SOG2 (Leucine-rich repeat-containing protein SOG2), Saccharomyces cerevisiae [Q08817]

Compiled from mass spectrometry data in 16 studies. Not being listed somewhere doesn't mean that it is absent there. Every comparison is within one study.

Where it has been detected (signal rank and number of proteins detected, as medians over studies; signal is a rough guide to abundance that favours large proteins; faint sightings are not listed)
- cultured cells  #1800 of 4000 (15 studies, middle half 1600 to 2500)

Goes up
- tunicamycin (4 h) vs untreated, in wild-type Saccharomyces cerevisiae cells grown in SCD medium: 1.7× (n=4)
- nitrogen limitation (C/N 30) vs carbon limitation, in Saccharomyces cerevisiae chemostat cultures at dilution rate 0.2 per hour: 1.5× (n=2)
- nitrogen limitation (C/N 50) vs carbon limitation, in Saccharomyces cerevisiae chemostat cultures at dilution rate 0.2 per hour: 1.6× (n=2)

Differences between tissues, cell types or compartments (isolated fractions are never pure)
- Elo3-isolated ER membranes vs whole cell lysate, in Saccharomyces cerevisiae cells expressing Elo3 bait grown in SCD complete medium: 2.2× higher (n=3)
- Rtn1-isolated ER membranes vs whole cell lysate, in Saccharomyces cerevisiae cells expressing Rtn1 bait grown in SCD complete medium: 2.3× higher (n=3)